**Homo sapiens Dolichyl-diphosphooligosaccharide--protein glycosyltransferase subunit STT3B (STT3B) (entries 1 to 248 of 995)**

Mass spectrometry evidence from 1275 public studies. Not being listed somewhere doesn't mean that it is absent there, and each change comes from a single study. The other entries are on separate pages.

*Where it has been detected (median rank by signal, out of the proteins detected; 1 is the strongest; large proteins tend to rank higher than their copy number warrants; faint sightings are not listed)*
OV231 cells | no. 330 of 7200 (1 study)
N/TERT-1 keratinocytes | no. 420 of 6900 (1 study)
NUGC-4 cells | no. 250 of 2300 (1 study)
CD8+ CAR-T cells | no. 440 of 6400 (1 study)
PEO1 cells | no. 440 of 6300 (1 study)
Huh7 cells (Homo sapiens with MERS coronavirus) | no. 480 of 6900 (1 study)
NCI-H660 cells | no. 590 of 9500 (1 study)
KM12 cells | no. 460 of 5500 (2 studies, 450 to 460)
proximal tubular epithelial cells | no. 490 of 6400 (1 study)
astrocytes (Homo sapiens with Human immunodeficiency virus 1 with Severe acute respiratory syndrome coronavirus 2) | no. 470 of 5600 (1 study)
glioma stem cells | no. 540 of 7000 (3 studies, 420 to 1400)
astrocytes (Homo sapiens with Severe acute respiratory syndrome coronavirus 2) | no. 490 of 5600 (1 study)
CD4+ CAR-T cells | no. 470 of 5100 (1 study)
TIG-3 cells | no. 540 of 6700 (1 study)
testis | no. 530 of 5700 (1 study)
colorectal cancer organoids | no. 560 of 6200 (3 studies, 270 to 800)
MNT-1 cells | no. 540 of 5800 (2 studies, 520 to 560)
iPSC-derived cardioids | no. 480 of 4600 (1 study)
cultured cancer cells | no. 650 of 8300 (1 study)
valve interstitial cells | no. 630 of 7600 (1 study)
Huh7 cells | no. 610 of 7000 (12 studies, middle half 390 to 790)
Calu-3 cells | no. 630 of 7400 (2 studies, 620 to 650)
exocrine pancreas | no. 560 of 5800 (2 studies, 450 to 680)
kidney tubular epithelial cells | no. 720 of 9200 (1 study)
liver metastasis | no. 630 of 7000 (1 study)
HFE145 cells | no. 370 of 2400 (1 study)
bile duct | no. 520 of 4600 (1 study)
ME-1 cells | no. 580 of 5800 (1 study)
OMM2.3 cells | no. 450 of 3300 (1 study)
MKN45 cells | no. 390 of 2400 (1 study)
placental villi | no. 450 of 3200 (1 study)
EA.hy926 cells | no. 700 of 7900 (2 studies, 510 to 900)
hepatic stellate cells | no. 640 of 6400 (1 study)
SK-MEL-2 cells | no. 650 of 6600 (1 study)
LS180 cells | no. 850 of 11000 (1 study)
neural stem cells | no. 760 of 8400 (2 studies, 680 to 840)
placental villi (Homo sapiens with Zika virus) | no. 480 of 3200 (1 study)
lung microvascular endothelial cells | no. 570 of 4600 (1 study)
iPSC-derived cardiac cells | no. 700 of 6800 (1 study)
pelvis | no. 630 of 5400 (1 study)
Flp-In T-REx 293 cells | no. 780 of 8300 (1 study)
AML blasts | no. 660 of 5800 (2 studies, 340 to 980)
cardiac microtissue | no. 500 of 3300 (1 study)
liver spheroids | no. 530 of 3600 (2 studies, 280 to 780)
WM239A cells | no. 750 of 7200 (1 study)
H441 cells | no. 780 of 7600 (3 studies, 510 to 870)
BPH1 cells | no. 360 of 1600 (1 study)
colorectal adenoma | no. 650 of 5200 (2 studies, 560 to 740)
hCMEC/D3 cells | no. 680 of 5500 (2 studies, 620 to 740)
Panc 10.05 cells | no. 680 of 5500 (1 study)
glioblastoma stem cells | no. 500 of 2900 (2 studies, 380 to 620)
UPMM3 cells | no. 530 of 3200 (1 study)
liver sinusoidal endothelial cells | no. 770 of 6800 (1 study)
intestinal organoid monolayers (Homo sapiens with microbial community) | no. 750 of 6300 (1 study)
pericytes | no. 760 of 6500 (1 study)
articular chondrocytes | no. 810 of 7200 (1 study)
ML-2 cells | no. 720 of 5800 (1 study)
metastatic tumor | no. 430 of 2100 (1 study)
UPMM2 cells | no. 520 of 3000 (1 study)
KG-1 cells | no. 740 of 6000 (1 study)
urothelial tumor cells | no. 590 of 3700 (1 study)
bone marrow | no. 600 of 3800 (2 studies, 570 to 630)
KG-1a cells | no. 750 of 6000 (1 study)
iPSC-derived astrocytes (Homo sapiens with JC polyomavirus) | no. 850 of 7600 (1 study)
CHME3 cells | no. 600 of 3800 (1 study)
macrophages | no. 600 of 3600 (2 studies, 310 to 890)
ARPE-19 cells | no. 810 of 6600 (2 studies, 610 to 1000)
blood outgrowth endothelial cells | no. 910 of 8300 (1 study)
QH cells | no. 600 of 3500 (1 study)
OV81.2 cells | no. 860 of 7200 (1 study)
pheochromocytoma cells | no. 610 of 3600 (1 study)
urothelial tumoroids | no. 630 of 3800 (1 study)
metastatic pancreatic ductal adenocarcinoma tumor | no. 850 of 7000 (1 study)
LS1034 cells | no. 910 of 7900 (1 study)
pancreatic islets | no. 780 of 5800 (2 studies, 740 to 830)
SET-2 cells | no. 790 of 5900 (1 study)
SaOS-2 cells | no. 760 of 5400 (2 studies, 680 to 830)
OVCAR-3 cells | no. 970 of 8700 (2 studies, 290 to 1600)
A549 cells (Homo sapiens with Human adenovirus C serotype 5) | no. 800 of 5600 (1 study)
iPSC-derived astrocytes | no. 890 of 6800 (4 studies, 650 to 1200)
HSMM-C3 cells | no. 700 of 4100 (1 study)
skull | no. 710 of 4200 (2 studies, 480 to 940)
SEM cells | no. 1000 of 8100 (1 study)
LPS141 cells | no. 920 of 6600 (1 study)
liver endothelial cells | no. 1000 of 8400 (1 study)
cholangiocytes | no. 980 of 7500 (1 study)
intermediate monocytes | no. 720 of 4100 (1 study)
pleura | no. 840 of 5500 (1 study)
AGS cells | no. 830 of 5300 (3 studies, 810 to 830)
MM6 cells | no. 880 of 5900 (1 study)
mature monocyte-derived dendritic cells (Homo sapiens with human herpesvirus 1) | no. 700 of 3800 (1 study)
peripheral blood AML blasts | no. 850 of 5500 (1 study)
3D bone model | no. 670 of 3300 (1 study)
trophectoderm-like cells | no. 1100 of 8600 (1 study)
pancreatic cancer cells | no. 920 of 6300 (3 studies, 690 to 1900)
bladder cancer cell lines | no. 820 of 4900 (1 study)
RPMI-8226 cells | no. 920 of 6200 (2 studies, 710 to 1100)
AC16 cells | no. 950 of 6500 (2 studies, 870 to 1000)
Calu-3 cells (Homo sapiens with Severe acute respiratory syndrome coronavirus 2) | no. 1000 of 7400 (4 studies, 650 to 1200)
placenta barrier model | no. 990 of 7000 (1 study)
jejunal enteroids | no. 970 of 6700 (1 study)
iPSC-derived neural cells | no. 1100 of 8300 (1 study)
A549-hACE2 cells (Homo sapiens with Severe acute respiratory syndrome coronavirus 2) | no. 970 of 6700 (1 study)
bone marrow-derived mesenchymal stromal cells | no. 300 of 650 (1 study)
A549-hACE2 cells | no. 970 of 6700 (1 study)
22Rv1 cells | no. 880 of 5600 (6 studies, 540 to 1100)
PLB-985 cells | no. 910 of 5900 (1 study)
bone marrow mesenchymal stem cells | no. 880 of 5500 (2 studies, 620 to 1200)
lung adenocarcinoma cells | no. 1000 of 7100 (2 studies, 810 to 1200)
Mono-Mac-6 cells | no. 930 of 6000 (1 study)
breast cell lines | no. 590 of 2300 (1 study)
cardiac endothelial cells | no. 1100 of 8400 (1 study)
honeycomb cyst airway | no. 720 of 3500 (1 study)
brain endothelial cells | no. 1100 of 8500 (1 study)
PSN1 cells | no. 1200 of 8900 (1 study)
PL-21 cells | no. 940 of 5700 (1 study)
craniopharyngioma | no. 750 of 3600 (1 study)
SKM-1 cells | no. 970 of 6000 (1 study)
colon organoids | no. 920 of 5400 (2 studies)
lung endothelial cells | no. 1200 of 8500 (1 study)
SIG-M5 cells | no. 960 of 5800 (1 study)
UPMD2 cells | no. 710 of 3200 (1 study)
tumor pericytes | no. 940 of 5600 (1 study)
bone marrow plasma cells | no. 890 of 4900 (2 studies, 450 to 1300)
T-ALL cells | no. 880 of 4800 (2 studies, 730 to 1000)
A549 cells (Homo sapiens with Influenza A virus) | no. 1100 of 7100 (4 studies, 540 to 1500)
prostate cancer cells | no. 1200 of 8400 (2 studies, 1000 to 1300)
low-density neutrophils | no. 730 of 3200 (1 study)
HCT-15 cells | no. 940 of 5400 (1 study)
nasal mucosa | no. 810 of 4000 (1 study)
kidney endothelial cells | no. 1200 of 8500 (1 study)
EOL-1 cells | no. 990 of 5900 (1 study)
SF188 cells | no. 680 of 2800 (1 study)
iPSC-derived endothelial cells | no. 1100 of 6700 (1 study)
Merkel cell carcinoma xenograft tumor (Homo sapiens with Mus musculus) | no. 1400 of 11000 (1 study)
iPSC-derived cardiomyocyte differentiation culture | no. 870 of 4400 (1 study)
SW1463 cells | no. 1200 of 8600 (1 study)
PEER cells | no. 760 of 3400 (1 study)
osteoblasts | no. 1100 of 7100 (1 study)
Jurkat cells | no. 1100 of 6500 (14 studies, middle half 920 to 1400)
pericytes (Homo sapiens with Human immunodeficiency virus 1 with Severe acute respiratory syndrome coronavirus 2) | no. 1100 of 6500 (1 study)
Huh7 cells (Homo sapiens with Dengue virus) | no. 570 of 1800 (1 study)
NB4 cells | no. 940 of 4900 (2 studies, 720 to 1200)
293T cells | no. 1200 of 7600 (1 study)
293T cells (Homo sapiens with Severe acute respiratory syndrome coronavirus 2) | no. 1200 of 7600 (1 study)
U-87 MG cells | no. 960 of 5200 (4 studies, 270 to 1400)
H1299 cells | no. 1100 of 7300 (3 studies, 850 to 1400)
SNU-C5 cells (Homo sapiens with Escherichia coli) | no. 1300 of 9100 (1 study)
RH36 cells | no. 880 of 4300 (1 study)
transplanted colon organoids | no. 930 of 4700 (1 study)
mature monocyte-derived dendritic cells | no. 840 of 3800 (1 study)
WI-38 cells | no. 690 of 2500 (1 study)
peripheral blood leukemia cells | no. 1000 of 5600 (3 studies, 860 to 1100)
SD-1 cells | no. 1000 of 5700 (1 study)
MFM223 and MDA-MB-231 cells | no. 1100 of 6900 (1 study)
NCI-H929 cells | no. 1300 of 8500 (1 study)
aortic smooth muscle cells | no. 1000 of 5300 (1 study)
vertebra | no. 1000 of 5700 (1 study)
bone marrow stromal stem cells | no. 840 of 3700 (1 study)
DU145 cells | no. 1100 of 6200 (2 studies, 880 to 1300)
1411H cells | no. 640 of 2100 (1 study)
Kasumi-1 cells | no. 1000 of 5200 (2 studies, 660 to 1400)
peripheral blood leukocytes | no. 900 of 4100 (1 study)
pericytes (Homo sapiens with Severe acute respiratory syndrome coronavirus 2) | no. 1100 of 6500 (1 study)
HMy2.C1R cells | no. 1200 of 7700 (1 study)
iPSC-derived retinal pigment epithelium | no. 1200 of 7600 (1 study)
Ishikawa cells | no. 1000 of 5400 (2 studies, 920 to 1200)
SNU-387 cells | no. 1100 of 6300 (2 studies, 1100 to 1200)
retinal pigment epithelium | no. 1200 of 7100 (1 study)
esophagus | no. 970 of 4600 (4 studies, 420 to 2300)
blood platelets | no. 730 of 2600 (4 studies, 610 to 840)
temporal artery | no. 930 of 4200 (1 study)
umbilical vein endothelial cells | no. 1000 of 5400 (5 studies, 380 to 2500)
HFFF2 cells (Homo sapiens with Human betaherpesvirus 5) | no. 1200 of 6800 (1 study)
stem cell-derived cerebral organoids | no. 1100 of 5600 (1 study)
Capan-2 cells | no. 1000 of 4900 (1 study)
MO3.13 cells | no. 710 of 2400 (2 studies, 510 to 910)
HPAC cells | no. 940 of 4300 (2 studies, 480 to 1400)
KM12SM cells | no. 1200 of 6700 (1 study)
BT-474 cells | no. 1300 of 7700 (2 studies, 1100 to 1500)
MKL-1 cells (Homo sapiens with Merkel cell polyomavirus) | no. 910 of 3900 (1 study)
iPSC-derived midbrain progenitor cells | no. 1200 of 6700 (1 study)
HLE-B3 cells | no. 990 of 4600 (1 study)
enteroids | no. 1200 of 6300 (1 study)
bronchoalveolar lavage fluid | no. 990 of 4600 (1 study)
A549 cells | no. 1200 of 6300 (28 studies, middle half 690 to 1400)
PC-3 cells | no. 1100 of 5800 (10 studies, middle half 880 to 1600)
LOUCY cells | no. 880 of 3600 (1 study)
induced hepatocytes | no. 1100 of 5900 (1 study)
HT-1080 cells | no. 1000 of 5000 (5 studies, 410 to 1600)
A549-ACE2 cells (Homo sapiens with Severe acute respiratory syndrome-related coronavirus) | no. 1100 of 5700 (1 study)
A549-ACE2 cells | no. 1100 of 5700 (3 studies, 880 to 2100)
SU-DIPGXIII cells | no. 760 of 2600 (1 study)
mature monocyte-derived dendritic cells (Homo sapiens with human herpesvirus 2) | no. 920 of 3800 (1 study)
dermal lymphatic endothelial cells | no. 1000 of 4600 (1 study)
colon goblet cells | no. 1200 of 6800 (1 study)
endothelial colony forming cells | no. 1400 of 8300 (1 study)
glioblastoma cells | no. 1200 of 6400 (5 studies, 1200 to 1700)
monocyte-derived mature dendritic cells (Homo sapiens with Human alphaherpesvirus 1) | no. 930 of 3900 (1 study)
gastric cancer cell lines | no. 1300 of 7500 (1 study)
LS174T cells | no. 1000 of 4700 (2 studies, 330 to 1700)
monocyte-derived macrophages | no. 980 of 4300 (9 studies, middle half 750 to 1200)
A549-ACE2 cells (Homo sapiens with Severe acute respiratory syndrome coronavirus 2) | no. 1100 of 5700 (3 studies, 920 to 2200)
patient-derived tumoroids | no. 1200 of 6600 (1 study)
granulosa cells | no. 960 of 4000 (4 studies, 610 to 1100)
BT-549 cells | no. 1300 of 7000 (3 studies, 920 to 1300)
UT-7 cells | no. 1200 of 5900 (1 study)
NB1 cells | no. 1400 of 8300 (2 studies)
SNU-C5 cells | no. 1400 of 8000 (1 study)
RD cells | no. 1300 of 7700 (2 studies, 1000 to 1700)
RS4;11 cells | no. 1200 of 5800 (1 study)
aortic endothelial cells | no. 1200 of 6100 (2 studies, 1200 to 1300)
SW480 cells | no. 1300 of 6700 (8 studies, middle half 920 to 1500)
ovarian carcinoma | no. 1000 of 4400 (1 study)
midbrain organoids | no. 1200 of 6300 (1 study)
NBL-S cells | no. 970 of 3900 (1 study)
OE33 cells | no. 1000 of 4600 (2 studies, 930 to 1200)
occipital artery | no. 1000 of 4200 (1 study)
BxPC-3 cells | no. 900 of 3400 (2 studies)
HSC-6 cells | no. 880 of 3200 (1 study)
HUVEC | no. 1200 of 6000 (7 studies, 1000 to 1900)
monocytes (Homo sapiens with Zika virus) | no. 830 of 2800 (1 study)
VL-17A cells | no. 1200 of 6100 (1 study)
iPSC-derived neuronal cells | no. 1400 of 7600 (1 study)
sperm | no. 1100 of 5000 (4 studies, 900 to 2300)
CD8+ T cell clones | no. 840 of 2800 (1 study)
GP2d cells | no. 1200 of 6200 (1 study)
A673 cells | no. 1200 of 5900 (2 studies, 800 to 1600)
CD4+ T cells | no. 1100 of 5200 (4 studies, 460 to 1500)
WaGa cells (Homo sapiens with Merkel cell polyomavirus) | no. 1000 of 4200 (1 study)
pancreas | no. 940 of 3600 (6 studies, 550 to 1000)
gingival fibroblasts (Homo sapiens with Human alphaherpesvirus 1) | no. 1100 of 5200 (1 study)
SUM159PT cells | no. 1200 of 5600 (5 studies, 880 to 2500)
mature scar | no. 600 of 1400 (1 study)
fibroblasts (Homo sapiens with Human betaherpesvirus 5) | no. 1300 of 6900 (1 study)
Huh7 cells (Homo sapiens with Severe acute respiratory syndrome coronavirus 2) | no. 1200 of 5900 (2 studies, 360 to 2100)
Huh-7 Lunet cells | no. 830 of 2700 (1 study)
SK-MEL-28 cells | no. 1300 of 7000 (2 studies, 780 to 1900)
SiHa cells (Homo sapiens with Human papillomavirus type 16) | no. 1000 of 3900 (1 study)
LM3 cells | no. 1200 of 5300 (1 study)
CD34+ bone marrow cells | no. 1000 of 4100 (1 study)
mesenchymal stem cells | no. 1100 of 4800 (4 studies, 560 to 2300)
KM12L4a cells | no. 1200 of 5600 (1 study)
adrenal gland | no. 1300 of 6300 (3 studies, 510 to 2200)
neural progenitor cells | no. 1300 of 6500 (4 studies, 660 to 1700)
OCI-AML5 cells | no. 1300 of 5900 (1 study)
ovarian tumor | no. 1400 of 7300 (3 studies, 1200 to 1900)
blood | no. 960 of 3400 (1 study)